Uncharacterized protein CXorf38 homolog (Q8C5K5), Mus musculus

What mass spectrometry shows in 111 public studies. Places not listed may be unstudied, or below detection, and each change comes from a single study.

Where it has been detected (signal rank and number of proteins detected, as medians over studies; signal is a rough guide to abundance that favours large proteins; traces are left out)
Hoxb8 progenitor cells | #390 of 4800 (1 study)
Hoxb8-derived neutrophils | #650 of 3900 (1 study)
reticulocytes | #680 of 2500 (1 study)
bone marrow inflammatory monocytes | #1600 of 6700 (1 study)
fetal liver HSPCs | #1700 of 3800 (1 study)
mast cells | #2500 of 6600 (1 study)
activated B cells | #2800 of 7800 (2 studies, 2600 to 3100)
lens fiber cells | #1600 of 2300 (1 study)
Th2 cells | #2900 of 7200 (2 studies, 2200 to 3600)
activated CD4+ T cells | #2400 of 4600 (2 studies, 2200 to 2500)
immortalized bone marrow-derived macrophages | #2600 of 5100 (1 study)
skin fibroblasts | #2700 of 5400 (1 study)
spinal cord macrophages | #3700 of 8400 (1 study)
BV-2 cells | #3700 of 8100 (1 study)
neural progenitor cells | #3300 of 6300 (1 study)
Hepa 1-6 cells | #3700 of 7800 (1 study)
naive CD4+ T cells | #2700 of 4200 (2 studies, 2600 to 2800)
ovary | #3200 of 5900 (1 study)
Ba/F3 cells | #3100 of 5300 (2 studies, 2800 to 3400)
microglia | #3600 of 6700 (6 studies, 2100 to 5000)
testis | #4400 of 9600 (2 studies, 3000 to 5700)
CD4+ T cells | #3800 of 7100 (6 studies, 3200 to 4600)
cytotoxic T cells | #3700 of 6700 (4 studies, 2800 to 4200)
hippocampus | #3700 of 6800 (1 study)
subcutaneous white adipose tissue | #3800 of 7100 (2 studies, 3400 to 4300)
cultured microglia | #3800 of 7000 (1 study)
bone marrow-derived macrophages | #3900 of 7100 (4 studies, 3500 to 5100)
cortex | #3800 of 6700 (1 study)
bone marrow | #4100 of 7600 (2 studies, 3200 to 4900)
MutuDC cells | #3400 of 5200 (1 study)
NIH-3T3 cells | #3800 of 6800 (1 study)
natural killer cells | #3200 of 4600 (1 study)
heart | #3400 of 5400 (2 studies, 2800 to 4100)
somites | #4100 of 7500 (1 study)
embryonic stem cells | #3800 of 6400 (7 studies, 3200 to 4700)
CD8+ T cells | #3900 of 6700 (7 studies, 3300 to 4700)
B cells | #3700 of 6000 (1 study)
lymph node T cells | #4000 of 7000 (1 study)
peritoneal macrophages | #4000 of 6800 (1 study)
glomeruli | #4800 of 9700 (1 study)
striatum | #3500 of 5100 (1 study)
spleen B cells | #3700 of 5900 (2 studies, 3400 to 4100)
posterior presomitic mesoderm | #4200 of 7400 (1 study)
embryonic fibroblasts | #4500 of 8500 (4 studies, 3900 to 5700)
marginal zone B cells | #3400 of 4900 (1 study)
splenic marginal zone B cells | #3400 of 4900 (1 study)
AML cells | #3700 of 5600 (1 study)
tenocytes | #3900 of 6200 (1 study)
anterior presomitic mesoderm | #4300 of 7500 (1 study)
thymus | #4400 of 7900 (2 studies)
hematopoietic progenitor cells | #4000 of 6600 (1 study)
MH22a cells | #4000 of 6300 (1 study)
spinal cord neural stem cells | #3700 of 5400 (1 study)
lung adenocarcinoma cells | #3700 of 5500 (1 study)
CGR8 cells | #3900 of 6000 (1 study)
B16 cells | #3800 of 5600 (1 study)
spleen | #4500 of 7800 (4 studies, 3300 to 5000)
hypothalamus | #4200 of 6700 (2 studies, 3500 to 4900)
forearm bone | #4200 of 6400 (1 study)
cortical neurons | #4400 of 6900 (1 study)
T cells | #4300 of 6800 (2 studies, 4000 to 4600)
embryo head | #4500 of 7400 (1 study)
podocytes | #4500 of 7400 (1 study)
gonadal white adipocytes | #4700 of 7600 (1 study)
glomerulus | #4300 of 6300 (1 study)
splenic red pulp macrophages | #4300 of 6400 (1 study)
IMG microglial cells | #5000 of 8100 (1 study)
lung | #5000 of 8200 (4 studies, 4300 to 5400)
liver | #5200 of 8700 (4 studies, 3700 to 6900)
spermatogonia | #4800 of 7300 (1 study)
spinal cord stem cell cultures | #4900 of 7700 (1 study)
pluripotent stem cells | #4800 of 7000 (1 study)
MIN6 cells | #5500 of 8300 (1 study)
kidney | #5500 of 8200 (3 studies, 4000 to 6700)
fibroblasts | #5400 of 7900 (1 study)
intestine | #5600 of 8000 (1 study)
brain | #6200 of 9100 (2 studies, 5600 to 6900)

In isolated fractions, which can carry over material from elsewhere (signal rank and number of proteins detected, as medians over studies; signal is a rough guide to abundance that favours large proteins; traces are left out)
bone marrow, cytoplasm | #1900 of 7300 (1 study)

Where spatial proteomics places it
cytoplasm | liver

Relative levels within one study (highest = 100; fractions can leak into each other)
fractions of neural stem cells: cytosol 100, whole 49, nucleus 12

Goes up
LPS and IL-4 (24 h) vs naive [CD19+ B cells sorted from lymph nodes of adult C57BL/6 mice]: 1.9× (n=3)
anti-IgM + IL-4 (40 h) vs naive [B cells purified from lymph nodes of adult C57BL/6 mice]: 1.6× (n=3)
day 3 vs day 0 of reprogramming, wild-type [mouse embryonic fibroblasts and early iPSC colonies during reprogramming with Yamanaka factors]: 3.1× (n=3)
LPS (24 h) vs untreated, in MARCKS knockout cells [immortalized mouse macrophages with CRISPR MARCKS knockout]: 1.6× (n=3)

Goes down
CYLD-deficient vs wild-type, day 3 of reprogramming [mouse embryonic fibroblasts and early iPSC colonies during reprogramming with Yamanaka factors]: 2.2× (n=3)
CYLD-deficient vs wild-type, day 4 of reprogramming [mouse embryonic fibroblasts and early iPSC colonies during reprogramming with Yamanaka factors]: 2.2× (n=3)
4 weeks vs 1 week of age [kidney of C57BL/6J mice]: 1.6× (n=10)
IgE and IL-4 vs untreated [cultured primary mouse mast cells]: 1.5× (n=4)
postnatal day 5 vs day 2 [oocytes isolated from mouse ovaries]: quantified only in P2 (n=6)
Maea conditional knockout (Vav1-Cre) vs wild type [sorted blood reticulocytes of mice]: 1.4× (n=2)
zygotene vs leptotene spermatocytes [sorted male germ cells from mouse testis]: 9.6× (n=3)

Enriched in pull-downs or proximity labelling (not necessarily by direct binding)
HA-IKZF1 wild-type pull-down vs control cells pull-down [anti-HA pull-downs from mouse B3 pre-B cells]: quantified only in IKZF1 wild type (n=3)

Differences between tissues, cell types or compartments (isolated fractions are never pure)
nucleus vs whole cell input [mouse neural stem cells]: 3.6× lower (n=4)
nucleus vs cytosol [mouse neural stem cells]: 7.3× lower (n=4)